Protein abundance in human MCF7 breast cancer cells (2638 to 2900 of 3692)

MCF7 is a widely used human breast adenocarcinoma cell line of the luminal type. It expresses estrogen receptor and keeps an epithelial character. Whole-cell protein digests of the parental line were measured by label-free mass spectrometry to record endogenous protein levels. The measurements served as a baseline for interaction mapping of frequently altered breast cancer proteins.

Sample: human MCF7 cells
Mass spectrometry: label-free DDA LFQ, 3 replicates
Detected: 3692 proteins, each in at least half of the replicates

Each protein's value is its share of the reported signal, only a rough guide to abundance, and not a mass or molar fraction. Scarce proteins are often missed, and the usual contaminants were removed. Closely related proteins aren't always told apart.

{"rank": 2638, "gene": "QSOX2", "protein": "Sulfhydryl oxidase 2", "share (ppm)": 14}
{"rank": 2639, "gene": "FN3KRP", "protein": "Ketosamine-3-kinase", "share (ppm)": 14}
{"rank": 2640, "gene": "GDAP1", "protein": "Ganglioside-induced differentiation-associated protein 1", "share (ppm)": 14}
{"rank": 2641, "gene": "DNAJB12", "protein": "DnaJ homolog subfamily B member 12", "share (ppm)": 14}
{"rank": 2642, "gene": "TRMT6", "protein": "tRNA (adenine(58)-N(1))-methyltransferase non-catalytic subunit TRM6", "share (ppm)": 14}
{"rank": 2643, "gene": "POGZ", "protein": "Pogo transposable element with ZNF domain", "share (ppm)": 14}
{"rank": 2644, "gene": "PTRHD1", "protein": "Putative peptidyl-tRNA hydrolase PTRHD1", "share (ppm)": 14}
{"rank": 2645, "gene": "CLIP1", "protein": "CAP-Gly domain-containing linker protein 1", "share (ppm)": 14}
{"rank": 2646, "gene": "TIMM10", "protein": "Mitochondrial import inner membrane translocase subunit Tim10", "share (ppm)": 14}
{"rank": 2647, "gene": "TIMM23/TIMM23B", "protein": "Mitochondrial import inner membrane translocase subunit Tim23", "share (ppm)": 14}
{"rank": 2648, "gene": "INIP", "protein": "SOSS complex subunit C", "share (ppm)": 14}
{"rank": 2649, "gene": "CKS1B", "protein": "Cyclin-dependent kinases regulatory subunit 1", "share (ppm)": 14}
{"rank": 2650, "gene": "TRAFD1", "protein": "TRAF-type zinc finger domain-containing protein 1", "share (ppm)": 14}
{"rank": 2651, "gene": "DDX49", "protein": "Probable ATP-dependent RNA helicase DDX49", "share (ppm)": 14}
{"rank": 2652, "gene": "ALG1", "protein": "Chitobiosyldiphosphodolichol beta-mannosyltransferase", "share (ppm)": 14}
{"rank": 2653, "gene": "WTAP", "protein": "Pre-mRNA-splicing regulator WTAP", "share (ppm)": 14}
{"rank": 2654, "gene": "WDR26", "protein": "WD repeat-containing protein 26", "share (ppm)": 14}
{"rank": 2655, "gene": "ARHGEF16", "protein": "Rho guanine nucleotide exchange factor 16", "share (ppm)": 14}
{"rank": 2656, "gene": "TMEM97", "protein": "Sigma intracellular receptor 2", "share (ppm)": 14}
{"rank": 2657, "gene": "CIAO2B", "protein": "Cytosolic iron-sulfur assembly component 2B", "share (ppm)": 14}
{"rank": 2658, "gene": "BCAS1", "protein": "Breast carcinoma-amplified sequence 1", "share (ppm)": 14}
{"rank": 2659, "gene": "PRKAG1", "protein": "5'-AMP-activated protein kinase subunit gamma-1", "share (ppm)": 14}
{"rank": 2660, "gene": "RB1", "protein": "Retinoblastoma-associated protein", "share (ppm)": 14}
{"rank": 2661, "gene": "CALCOCO2", "protein": "Calcium-binding and coiled-coil domain-containing protein 2", "share (ppm)": 14}
{"rank": 2662, "gene": "EXOC4", "protein": "Exocyst complex component 4", "share (ppm)": 14}
{"rank": 2663, "gene": "POM121C", "protein": "Nuclear envelope pore membrane protein POM 121C", "share (ppm)": 14}
{"rank": 2664, "gene": "AATF", "protein": "Protein AATF", "share (ppm)": 14}
{"rank": 2665, "gene": "RPE", "protein": "Ribulose-phosphate 3-epimerase", "share (ppm)": 14}
{"rank": 2666, "gene": "HBS1L", "protein": "HBS1-like protein", "share (ppm)": 14}
{"rank": 2667, "gene": "RBM34", "protein": "RNA-binding protein 34", "share (ppm)": 14}
{"rank": 2668, "gene": "CCNT1", "protein": "Cyclin-T1", "share (ppm)": 14}
{"rank": 2669, "gene": "SDAD1", "protein": "Protein SDA1 homolog", "share (ppm)": 14}
{"rank": 2670, "gene": "ACTR1B", "protein": "Beta-centractin", "share (ppm)": 14}
{"rank": 2671, "gene": "NUP43", "protein": "Nucleoporin Nup43", "share (ppm)": 14}
{"rank": 2672, "gene": "MFF", "protein": "Mitochondrial fission factor", "share (ppm)": 14}
{"rank": 2673, "gene": "ZFYVE16", "protein": "Zinc finger FYVE domain-containing protein 16", "share (ppm)": 14}
{"rank": 2674, "gene": "EXOSC8", "protein": "Exosome complex component RRP43", "share (ppm)": 14}
{"rank": 2675, "gene": "SETD7", "protein": "Histone-lysine N-methyltransferase SETD7", "share (ppm)": 14}
{"rank": 2676, "gene": "DCPS", "protein": "m7GpppX diphosphatase", "share (ppm)": 14}
{"rank": 2677, "gene": "PRORP", "protein": "Mitochondrial ribonuclease P catalytic subunit", "share (ppm)": 14}
{"rank": 2678, "gene": "PITPNA", "protein": "Phosphatidylinositol transfer protein alpha isoform", "share (ppm)": 14}
{"rank": 2679, "gene": "PTDSS1", "protein": "Phosphatidylserine synthase 1", "share (ppm)": 14}
{"rank": 2680, "gene": "EXOC3", "protein": "Exocyst complex component 3", "share (ppm)": 14}
{"rank": 2681, "gene": "PTP4A2", "protein": "Protein tyrosine phosphatase type IVA 2", "share (ppm)": 14}
{"rank": 2682, "gene": "LMF2", "protein": "Lipase maturation factor 2", "share (ppm)": 14}
{"rank": 2683, "gene": "TRAPPC3", "protein": "Trafficking protein particle complex subunit 3", "share (ppm)": 14}
{"rank": 2684, "gene": "TRRAP", "protein": "Transformation/transcription domain-associated protein", "share (ppm)": 13}
{"rank": 2685, "gene": "RNF40", "protein": "E3 ubiquitin-protein ligase BRE1B", "share (ppm)": 13}
{"rank": 2686, "gene": "GALNT6", "protein": "Polypeptide N-acetylgalactosaminyltransferase 6", "share (ppm)": 13}
{"rank": 2687, "gene": "UTP20", "protein": "Small subunit processome component 20 homolog", "share (ppm)": 13}
{"rank": 2688, "gene": "MPP7", "protein": "MAGUK p55 subfamily member 7", "share (ppm)": 13}
{"rank": 2689, "gene": "ZRANB2", "protein": "Zinc finger Ran-binding domain-containing protein 2", "share (ppm)": 13}
{"rank": 2690, "gene": "ACBD5", "protein": "Acyl-CoA-binding domain-containing protein 5", "share (ppm)": 13}
{"rank": 2691, "gene": "PRCC", "protein": "Proline-rich protein PRCC", "share (ppm)": 13}
{"rank": 2692, "gene": "SPAG7", "protein": "Sperm-associated antigen 7", "share (ppm)": 13}
{"rank": 2693, "gene": "TMX4", "protein": "Thioredoxin-related transmembrane protein 4", "share (ppm)": 13}
{"rank": 2694, "gene": "EXOSC5", "protein": "Exosome complex component RRP46", "share (ppm)": 13}
{"rank": 2695, "gene": "TLE3", "protein": "Transducin-like enhancer protein 3", "share (ppm)": 13}
{"rank": 2696, "gene": "SMAP1", "protein": "Stromal membrane-associated protein 1", "share (ppm)": 13}
{"rank": 2697, "gene": "TJP3", "protein": "Tight junction protein ZO-3", "share (ppm)": 13}
{"rank": 2698, "gene": "PARN", "protein": "Poly(A)-specific ribonuclease PARN", "share (ppm)": 13}
{"rank": 2699, "gene": "TBCC", "protein": "Tubulin-specific chaperone C", "share (ppm)": 13}
{"rank": 2700, "gene": "MEMO1", "protein": "Protein MEMO1", "share (ppm)": 13}
{"rank": 2701, "gene": "SCARB1", "protein": "Scavenger receptor class B member 1", "share (ppm)": 13}
{"rank": 2702, "gene": "BRAT1", "protein": "Integrator complex assembly factor BRAT1", "share (ppm)": 13}
{"rank": 2703, "gene": "OAS3", "protein": "2'-5'-oligoadenylate synthase 3", "share (ppm)": 13}
{"rank": 2704, "gene": "PCYT2", "protein": "Ethanolamine-phosphate cytidylyltransferase", "share (ppm)": 13}
{"rank": 2705, "gene": "MRPL22", "protein": "Large ribosomal subunit protein uL22m", "share (ppm)": 13}
{"rank": 2706, "gene": "POLR1E", "protein": "DNA-directed RNA polymerase I subunit RPA49", "share (ppm)": 13}
{"rank": 2707, "gene": "XPO7", "protein": "Exportin-7", "share (ppm)": 13}
{"rank": 2708, "gene": "NDUFB6", "protein": "NADH dehydrogenase [ubiquinone] 1 beta subcomplex subunit 6", "share (ppm)": 13}
{"rank": 2709, "gene": "CDK2AP1/CDK2AP2", "protein": "Cyclin-dependent kinase 2-associated protein 1", "share (ppm)": 13}
{"rank": 2710, "gene": "ARMC1", "protein": "Armadillo repeat-containing protein 1", "share (ppm)": 13}
{"rank": 2711, "gene": "COPS7A", "protein": "COP9 signalosome complex subunit 7a", "share (ppm)": 13}
{"rank": 2712, "gene": "SEPHS2", "protein": "Selenide, water dikinase 2", "share (ppm)": 13}
{"rank": 2713, "gene": "ACOT1", "protein": "Acyl-coenzyme A thioesterase 1", "share (ppm)": 13}
{"rank": 2714, "gene": "POLD2", "protein": "DNA polymerase delta subunit 2", "share (ppm)": 13}
{"rank": 2715, "gene": "PMVK", "protein": "Phosphomevalonate kinase", "share (ppm)": 13}
{"rank": 2716, "gene": "PRKAA1", "protein": "5'-AMP-activated protein kinase catalytic subunit alpha-1", "share (ppm)": 13}
{"rank": 2717, "gene": "WASF2", "protein": "Actin-binding protein WASF2", "share (ppm)": 13}
{"rank": 2718, "gene": "NT5C3A", "protein": "Cytosolic 5'-nucleotidase 3A", "share (ppm)": 13}
{"rank": 2719, "gene": "OSBPL2", "protein": "Oxysterol-binding protein-related protein 2", "share (ppm)": 13}
{"rank": 2720, "gene": "IMPDH1", "protein": "Inosine-5'-monophosphate dehydrogenase 1", "share (ppm)": 13}
{"rank": 2721, "gene": "RDH13", "protein": "Retinol dehydrogenase 13", "share (ppm)": 13}
{"rank": 2722, "gene": "CAMK2D", "protein": "Calcium/calmodulin-dependent protein kinase type II subunit delta", "share (ppm)": 13}
{"rank": 2723, "gene": "TIA1", "protein": "Cytotoxic granule associated RNA binding protein TIA1", "share (ppm)": 13}
{"rank": 2724, "gene": "RBBP9", "protein": "Serine hydrolase RBBP9", "share (ppm)": 13}
{"rank": 2725, "gene": "MRPL43", "protein": "Large ribosomal subunit protein mL43", "share (ppm)": 13}
{"rank": 2726, "gene": "ATP2B4", "protein": "Plasma membrane calcium-transporting ATPase 4", "share (ppm)": 13}
{"rank": 2727, "gene": "TRPS1", "protein": "Zinc finger transcription factor Trps1", "share (ppm)": 13}
{"rank": 2728, "gene": "GCDH", "protein": "Glutaryl-CoA dehydrogenase, mitochondrial", "share (ppm)": 13}
{"rank": 2729, "gene": "PPIE", "protein": "Peptidyl-prolyl cis-trans isomerase E", "share (ppm)": 13}
{"rank": 2730, "gene": "ORMDL2", "protein": "ORM1-like protein 2", "share (ppm)": 13}
{"rank": 2731, "gene": "MLYCD", "protein": "Malonyl-CoA decarboxylase, mitochondrial", "share (ppm)": 13}
{"rank": 2732, "gene": "CTSL", "protein": "Procathepsin L", "share (ppm)": 13}
{"rank": 2733, "gene": "APOD", "protein": "Apolipoprotein D", "share (ppm)": 13}
{"rank": 2734, "gene": "TTC9C", "protein": "Tetratricopeptide repeat protein 9C", "share (ppm)": 13}
{"rank": 2735, "gene": "MRPL21", "protein": "Large ribosomal subunit protein bL21m", "share (ppm)": 13}
{"rank": 2736, "gene": "EPN1", "protein": "Epsin-1", "share (ppm)": 13}
{"rank": 2737, "gene": "CAB39", "protein": "Calcium-binding protein 39", "share (ppm)": 13}
{"rank": 2738, "gene": "GOSR2", "protein": "Golgi SNAP receptor complex member 2", "share (ppm)": 13}
{"rank": 2739, "gene": "GPKOW", "protein": "G-patch domain and KOW motifs-containing protein", "share (ppm)": 13}
{"rank": 2740, "gene": "EML2", "protein": "Echinoderm microtubule-associated protein-like 2", "share (ppm)": 13}
{"rank": 2741, "gene": "LANCL1", "protein": "Glutathione S-transferase LANCL1", "share (ppm)": 13}
{"rank": 2742, "gene": "GDPD3", "protein": "Lysophospholipase D GDPD3", "share (ppm)": 13}
{"rank": 2743, "gene": "EXOC2", "protein": "Exocyst complex component 2", "share (ppm)": 13}
{"rank": 2744, "gene": "PTPN6", "protein": "Tyrosine-protein phosphatase non-receptor type 6", "share (ppm)": 13}
{"rank": 2745, "gene": "AARS2", "protein": "Alanine--tRNA ligase, mitochondrial", "share (ppm)": 13}
{"rank": 2746, "gene": "FUNDC2", "protein": "FUN14 domain-containing protein 2", "share (ppm)": 12}
{"rank": 2747, "gene": "WDR46", "protein": "WD repeat-containing protein 46", "share (ppm)": 12}
{"rank": 2748, "gene": "MBD2", "protein": "Methyl-CpG-binding domain protein 2", "share (ppm)": 12}
{"rank": 2749, "gene": "NACC1", "protein": "Nucleus accumbens-associated protein 1", "share (ppm)": 12}
{"rank": 2750, "gene": "ACACA", "protein": "Acetyl-CoA carboxylase 1", "share (ppm)": 12}
{"rank": 2751, "gene": "PSME4", "protein": "Proteasome activator complex subunit 4", "share (ppm)": 12}
{"rank": 2752, "gene": "GPAA1", "protein": "GPI-anchor transamidase component GPAA1", "share (ppm)": 12}
{"rank": 2753, "gene": "EFL1", "protein": "Elongation factor-like GTPase 1", "share (ppm)": 12}
{"rank": 2754, "gene": "NDRG3", "protein": "Protein NDRG3", "share (ppm)": 12}
{"rank": 2755, "gene": "SCOC", "protein": "Short coiled-coil protein", "share (ppm)": 12}
{"rank": 2756, "gene": "CRYBG1", "protein": "Beta/gamma crystallin domain-containing protein 1", "share (ppm)": 12}
{"rank": 2757, "gene": "NUDT2", "protein": "Bis(5'-nucleosyl)-tetraphosphatase [asymmetrical]", "share (ppm)": 12}
{"rank": 2758, "gene": "PPP4R2", "protein": "Serine/threonine-protein phosphatase 4 regulatory subunit 2", "share (ppm)": 12}
{"rank": 2759, "gene": "NDUFB3", "protein": "NADH dehydrogenase [ubiquinone] 1 beta subcomplex subunit 3", "share (ppm)": 12}
{"rank": 2760, "gene": "UNG", "protein": "Uracil-DNA glycosylase", "share (ppm)": 12}
{"rank": 2761, "gene": "NTPCR", "protein": "Cancer-related nucleoside-triphosphatase", "share (ppm)": 12}
{"rank": 2762, "gene": "TAMM41", "protein": "Phosphatidate cytidylyltransferase, mitochondrial", "share (ppm)": 12}
{"rank": 2763, "gene": "EXOSC9", "protein": "Exosome complex component RRP45", "share (ppm)": 12}
{"rank": 2764, "gene": "CWC15", "protein": "Spliceosome-associated protein CWC15 homolog", "share (ppm)": 12}
{"rank": 2765, "gene": "CEBPB", "protein": "CCAAT/enhancer-binding protein beta", "share (ppm)": 12}
{"rank": 2766, "gene": "QKI", "protein": "KH domain-containing RNA-binding protein QKI", "share (ppm)": 12}
{"rank": 2767, "gene": "SEC24A", "protein": "Protein transport protein Sec24A", "share (ppm)": 12}
{"rank": 2768, "gene": "ADPRS", "protein": "ADP-ribosylhydrolase ARH3", "share (ppm)": 12}
{"rank": 2769, "gene": "SUPT4H1", "protein": "Transcription elongation factor SPT4", "share (ppm)": 12}
{"rank": 2770, "gene": "CCNK", "protein": "Cyclin-K", "share (ppm)": 12}
{"rank": 2771, "gene": "NUMB", "protein": "Protein numb homolog", "share (ppm)": 12}
{"rank": 2772, "gene": "GOLGA3", "protein": "Golgin subfamily A member 3", "share (ppm)": 12}
{"rank": 2773, "gene": "DNAJC10", "protein": "DnaJ homolog subfamily C member 10", "share (ppm)": 12}
{"rank": 2774, "gene": "PPIL4", "protein": "Peptidyl-prolyl cis-trans isomerase-like 4", "share (ppm)": 12}
{"rank": 2775, "gene": "GABARAPL2", "protein": "Gamma-aminobutyric acid receptor-associated protein-like 2", "share (ppm)": 12}
{"rank": 2776, "gene": "EXOSC1", "protein": "Exosome complex component CSL4", "share (ppm)": 12}
{"rank": 2777, "gene": "HIBCH", "protein": "3-hydroxyisobutyryl-CoA hydrolase, mitochondrial", "share (ppm)": 12}
{"rank": 2778, "gene": "TAPBP", "protein": "Tapasin", "share (ppm)": 12}
{"rank": 2779, "gene": "SSR3", "protein": "Translocon-associated protein subunit gamma", "share (ppm)": 12}
{"rank": 2780, "gene": "RPF1", "protein": "Ribosome production factor 1", "share (ppm)": 12}
{"rank": 2781, "gene": "EPB41L1", "protein": "Band 4.1-like protein 1", "share (ppm)": 12}
{"rank": 2782, "gene": "ESF1", "protein": "ESF1 homolog", "share (ppm)": 12}
{"rank": 2783, "gene": "WASHC2C/WASHC2A", "protein": "WASH complex subunit 2C", "share (ppm)": 12}
{"rank": 2784, "gene": "RCL1", "protein": "RNA 3'-terminal phosphate cyclase-like protein", "share (ppm)": 12}
{"rank": 2785, "gene": "OTUD6B", "protein": "Deubiquitinase OTUD6B", "share (ppm)": 12}
{"rank": 2786, "gene": "PRC1", "protein": "Protein regulator of cytokinesis 1", "share (ppm)": 12}
{"rank": 2787, "gene": "SELENOT", "protein": "Thioredoxin reductase-like selenoprotein T", "share (ppm)": 12}
{"rank": 2788, "gene": "PPM1B", "protein": "Protein phosphatase 1B", "share (ppm)": 12}
{"rank": 2789, "gene": "CHCHD5", "protein": "Coiled-coil-helix-coiled-coil-helix domain-containing protein 5", "share (ppm)": 12}
{"rank": 2790, "gene": "CENPB", "protein": "Major centromere autoantigen B", "share (ppm)": 12}
{"rank": 2791, "gene": "ANAPC7", "protein": "Anaphase-promoting complex subunit 7", "share (ppm)": 12}
{"rank": 2792, "gene": "CCDC22", "protein": "Coiled-coil domain-containing protein 22", "share (ppm)": 12}
{"rank": 2793, "gene": "BROX", "protein": "BRO1 domain-containing protein BROX", "share (ppm)": 12}
{"rank": 2794, "gene": "RBPMS", "protein": "RNA-binding protein with multiple splicing", "share (ppm)": 12}
{"rank": 2795, "gene": "KIF2A", "protein": "Kinesin-like protein KIF2A", "share (ppm)": 12}
{"rank": 2796, "gene": "HID1", "protein": "Protein HID1", "share (ppm)": 12}
{"rank": 2797, "gene": "ERGIC2", "protein": "Endoplasmic reticulum-Golgi intermediate compartment protein 2", "share (ppm)": 12}
{"rank": 2798, "gene": "SEC24D", "protein": "Protein transport protein Sec24D", "share (ppm)": 12}
{"rank": 2799, "gene": "ABHD14B", "protein": "Putative protein-lysine deacylase ABHD14B", "share (ppm)": 12}
{"rank": 2800, "gene": "NUBP1", "protein": "Cytosolic Fe-S cluster assembly factor NUBP1", "share (ppm)": 12}
{"rank": 2801, "gene": "PDHX", "protein": "Pyruvate dehydrogenase protein X component, mitochondrial", "share (ppm)": 12}
{"rank": 2802, "gene": "HTRA2", "protein": "Serine protease HTRA2, mitochondrial", "share (ppm)": 12}
{"rank": 2803, "gene": "BAG5", "protein": "BAG family molecular chaperone regulator 5", "share (ppm)": 12}
{"rank": 2804, "gene": "EPS15", "protein": "Epidermal growth factor receptor substrate 15", "share (ppm)": 12}
{"rank": 2805, "gene": "SETD3", "protein": "Actin-histidine N-methyltransferase", "share (ppm)": 12}
{"rank": 2806, "gene": "ZMYND8", "protein": "MYND-type zinc finger-containing chromatin reader ZMYND8", "share (ppm)": 12}
{"rank": 2807, "gene": "DDX51", "protein": "ATP-dependent RNA helicase DDX51", "share (ppm)": 12}
{"rank": 2808, "gene": "IMP4", "protein": "U3 small nucleolar ribonucleoprotein protein IMP4", "share (ppm)": 12}
{"rank": 2809, "gene": "DBR1", "protein": "Lariat debranching enzyme", "share (ppm)": 12}
{"rank": 2810, "gene": "RPAP3", "protein": "RNA polymerase II-associated protein 3", "share (ppm)": 12}
{"rank": 2811, "gene": "TAP1", "protein": "Antigen peptide transporter 1", "share (ppm)": 12}
{"rank": 2812, "gene": "PPIG", "protein": "Peptidyl-prolyl cis-trans isomerase G", "share (ppm)": 12}
{"rank": 2813, "gene": "PRPF38B", "protein": "Pre-mRNA-splicing factor 38B", "share (ppm)": 11}
{"rank": 2814, "gene": "SSU72", "protein": "RNA polymerase II subunit A C-terminal domain phosphatase SSU72", "share (ppm)": 11}
{"rank": 2815, "gene": "DHODH", "protein": "Dihydroorotate dehydrogenase (quinone), mitochondrial", "share (ppm)": 11}
{"rank": 2816, "gene": "CFDP1", "protein": "Craniofacial development protein 1", "share (ppm)": 11}
{"rank": 2817, "gene": "EHMT2", "protein": "Histone-lysine N-methyltransferase EHMT2", "share (ppm)": 11}
{"rank": 2818, "gene": "NAPG", "protein": "Gamma-soluble NSF attachment protein", "share (ppm)": 11}
{"rank": 2819, "gene": "PHF2", "protein": "Lysine-specific demethylase PHF2", "share (ppm)": 11}
{"rank": 2820, "gene": "EIF1AD", "protein": "Probable RNA-binding protein EIF1AD", "share (ppm)": 11}
{"rank": 2821, "gene": "PRKCI", "protein": "Protein kinase C iota type", "share (ppm)": 11}
{"rank": 2822, "gene": "JUND", "protein": "Transcription factor JunD", "share (ppm)": 11}
{"rank": 2823, "gene": "SNAP23", "protein": "Synaptosomal-associated protein 23", "share (ppm)": 11}
{"rank": 2824, "gene": "RABEP2", "protein": "Rab GTPase-binding effector protein 2", "share (ppm)": 11}
{"rank": 2825, "gene": "LAMTOR2", "protein": "Ragulator complex protein LAMTOR2", "share (ppm)": 11}
{"rank": 2826, "gene": "RIDA", "protein": "2-iminobutanoate/2-iminopropanoate deaminase", "share (ppm)": 11}
{"rank": 2827, "gene": "GRIPAP1", "protein": "GRIP1-associated protein 1", "share (ppm)": 11}
{"rank": 2828, "gene": "FECH", "protein": "Ferrochelatase, mitochondrial", "share (ppm)": 11}
{"rank": 2829, "gene": "ATP6V1H", "protein": "V-type proton ATPase subunit H", "share (ppm)": 11}
{"rank": 2830, "gene": "LNPK", "protein": "Endoplasmic reticulum junction formation protein lunapark", "share (ppm)": 11}
{"rank": 2831, "gene": "MCU", "protein": "Calcium uniporter protein, mitochondrial", "share (ppm)": 11}
{"rank": 2832, "gene": "TMEM11", "protein": "Transmembrane protein 11, mitochondrial", "share (ppm)": 11}
{"rank": 2833, "gene": "DIP2B", "protein": "Disco-interacting protein 2 homolog B", "share (ppm)": 11}
{"rank": 2834, "gene": "GALNT7", "protein": "N-acetylgalactosaminyltransferase 7", "share (ppm)": 11}
{"rank": 2835, "gene": "VAC14", "protein": "Protein VAC14 homolog", "share (ppm)": 11}
{"rank": 2836, "gene": "KDM3B", "protein": "Lysine-specific demethylase 3B", "share (ppm)": 11}
{"rank": 2837, "gene": "PKIB", "protein": "cAMP-dependent protein kinase inhibitor beta", "share (ppm)": 11}
{"rank": 2838, "gene": "ODR4", "protein": "Protein odr-4 homolog", "share (ppm)": 11}
{"rank": 2839, "gene": "COA6", "protein": "Cytochrome c oxidase assembly factor 6 homolog", "share (ppm)": 11}
{"rank": 2840, "gene": "CDKN2AIPNL", "protein": "CDKN2AIP N-terminal-like protein", "share (ppm)": 11}
{"rank": 2841, "gene": "CERT1", "protein": "Ceramide transfer protein", "share (ppm)": 11}
{"rank": 2842, "gene": "SMG8", "protein": "Nonsense-mediated mRNA decay factor SMG8", "share (ppm)": 11}
{"rank": 2843, "gene": "NRP1", "protein": "Neuropilin-1", "share (ppm)": 11}
{"rank": 2844, "gene": "NR2C2AP", "protein": "Nuclear receptor 2C2-associated protein", "share (ppm)": 11}
{"rank": 2845, "gene": "ANKHD1", "protein": "Ankyrin repeat and KH domain-containing protein 1", "share (ppm)": 11}
{"rank": 2846, "gene": "SPPL2A", "protein": "Signal peptide peptidase-like 2A", "share (ppm)": 11}
{"rank": 2847, "gene": "TYMS", "protein": "Thymidylate synthase", "share (ppm)": 11}
{"rank": 2848, "gene": "EARS2", "protein": "Nondiscriminating glutamyl-tRNA synthetase EARS2, mitochondrial", "share (ppm)": 11}
{"rank": 2849, "gene": "COMMD8", "protein": "COMM domain-containing protein 8", "share (ppm)": 11}
{"rank": 2850, "gene": "EMC4", "protein": "ER membrane protein complex subunit 4", "share (ppm)": 11}
{"rank": 2851, "gene": "UBA3", "protein": "NEDD8-activating enzyme E1 catalytic subunit", "share (ppm)": 11}
{"rank": 2852, "gene": "COMMD3", "protein": "COMM domain-containing protein 3", "share (ppm)": 11}
{"rank": 2853, "gene": "SLC12A9", "protein": "Solute carrier family 12 member 9", "share (ppm)": 11}
{"rank": 2854, "gene": "TMA16", "protein": "Translation machinery-associated protein 16", "share (ppm)": 11}
{"rank": 2855, "gene": "RAB9A", "protein": "Ras-related protein Rab-9A", "share (ppm)": 11}
{"rank": 2856, "gene": "LCLAT1", "protein": "Lysocardiolipin acyltransferase 1", "share (ppm)": 11}
{"rank": 2857, "gene": "PEX14", "protein": "Peroxisomal membrane protein PEX14", "share (ppm)": 11}
{"rank": 2858, "gene": "MRPL10", "protein": "Large ribosomal subunit protein uL10m", "share (ppm)": 11}
{"rank": 2859, "gene": "GAK", "protein": "Cyclin-G-associated kinase", "share (ppm)": 11}
{"rank": 2860, "gene": "CHRAC1", "protein": "Chromatin accessibility complex protein 1", "share (ppm)": 11}
{"rank": 2861, "gene": "MECP2", "protein": "Methyl-CpG-binding protein 2", "share (ppm)": 11}
{"rank": 2862, "gene": "GOLGA1", "protein": "Golgin subfamily A member 1", "share (ppm)": 11}
{"rank": 2863, "gene": "ZNF706", "protein": "Zinc finger protein 706", "share (ppm)": 11}
{"rank": 2864, "gene": "IMP3", "protein": "U3 small nucleolar ribonucleoprotein protein IMP3", "share (ppm)": 11}
{"rank": 2865, "gene": "CSNK1D", "protein": "Casein kinase I isoform delta", "share (ppm)": 11}
{"rank": 2866, "gene": "MRPS6", "protein": "Small ribosomal subunit protein bS6m", "share (ppm)": 11}
{"rank": 2867, "gene": "MPG", "protein": "DNA-3-methyladenine glycosylase", "share (ppm)": 11}
{"rank": 2868, "gene": "BCKDHA", "protein": "2-oxoisovalerate dehydrogenase subunit alpha, mitochondrial", "share (ppm)": 11}
{"rank": 2869, "gene": "EP400", "protein": "E1A-binding protein p400", "share (ppm)": 11}
{"rank": 2870, "gene": "MRPL48", "protein": "Large ribosomal subunit protein mL48", "share (ppm)": 11}
{"rank": 2871, "gene": "RRM2B", "protein": "Ribonucleoside-diphosphate reductase subunit M2 B", "share (ppm)": 11}
{"rank": 2872, "gene": "RTF1", "protein": "RNA polymerase-associated protein RTF1 homolog", "share (ppm)": 11}
{"rank": 2873, "gene": "MRGBP", "protein": "MRG/MORF4L-binding protein", "share (ppm)": 11}
{"rank": 2874, "gene": "UTP3", "protein": "Something about silencing protein 10", "share (ppm)": 11}
{"rank": 2875, "gene": "HGH1", "protein": "Protein HGH1 homolog", "share (ppm)": 11}
{"rank": 2876, "gene": "FADD", "protein": "FAS-associated death domain protein", "share (ppm)": 11}
{"rank": 2877, "gene": "GTF2F1", "protein": "General transcription factor IIF subunit 1", "share (ppm)": 11}
{"rank": 2878, "gene": "GSK3A", "protein": "Glycogen synthase kinase-3 alpha", "share (ppm)": 11}
{"rank": 2879, "gene": "ATP2C1", "protein": "Calcium-transporting ATPase type 2C member 1", "share (ppm)": 11}
{"rank": 2880, "gene": "ZCCHC8", "protein": "Zinc finger CCHC domain-containing protein 8", "share (ppm)": 11}
{"rank": 2881, "gene": "DRG2", "protein": "Developmentally-regulated GTP-binding protein 2", "share (ppm)": 11}
{"rank": 2882, "gene": "RAB3GAP2", "protein": "Rab3 GTPase-activating protein non-catalytic subunit", "share (ppm)": 11}
{"rank": 2883, "gene": "SMN1", "protein": "Survival motor neuron protein", "share (ppm)": 11}
{"rank": 2884, "gene": "RRP8", "protein": "Ribosomal RNA-processing protein 8", "share (ppm)": 11}
{"rank": 2885, "gene": "AKT1S1", "protein": "Proline-rich AKT1 substrate 1", "share (ppm)": 11}
{"rank": 2886, "gene": "MAPKAPK2", "protein": "MAP kinase-activated protein kinase 2", "share (ppm)": 11}
{"rank": 2887, "gene": "INPPL1", "protein": "Phosphatidylinositol 3,4,5-trisphosphate 5-phosphatase 2", "share (ppm)": 11}
{"rank": 2888, "gene": "MDC1", "protein": "Mediator of DNA damage checkpoint protein 1", "share (ppm)": 11}
{"rank": 2889, "gene": "KNOP1", "protein": "Lysine-rich nucleolar protein 1", "share (ppm)": 11}
{"rank": 2890, "gene": "ASL", "protein": "Argininosuccinate lyase", "share (ppm)": 11}
{"rank": 2891, "gene": "TIMMDC1", "protein": "Complex I assembly factor TIMMDC1, mitochondrial", "share (ppm)": 10}
{"rank": 2892, "gene": "POLA2", "protein": "DNA polymerase alpha subunit B", "share (ppm)": 10}
{"rank": 2893, "gene": "RBX1", "protein": "E3 ubiquitin-protein ligase RBX1", "share (ppm)": 10}
{"rank": 2894, "gene": "TOX4", "protein": "TOX high mobility group box family member 4", "share (ppm)": 10}
{"rank": 2895, "gene": "WASHC4", "protein": "WASH complex subunit 4", "share (ppm)": 10}
{"rank": 2896, "gene": "SCAF8", "protein": "SR-related and CTD-associated factor 8", "share (ppm)": 10}
{"rank": 2897, "gene": "LEO1", "protein": "RNA polymerase-associated protein LEO1", "share (ppm)": 10}
{"rank": 2898, "gene": "MAN1B1", "protein": "Endoplasmic reticulum mannosyl-oligosaccharide 1,2-alpha-mannosidase", "share (ppm)": 10}
{"rank": 2899, "gene": "DNAJC1", "protein": "DnaJ homolog subfamily C member 1", "share (ppm)": 10}
{"rank": 2900, "gene": "SEC24B", "protein": "Protein transport protein Sec24B", "share (ppm)": 10}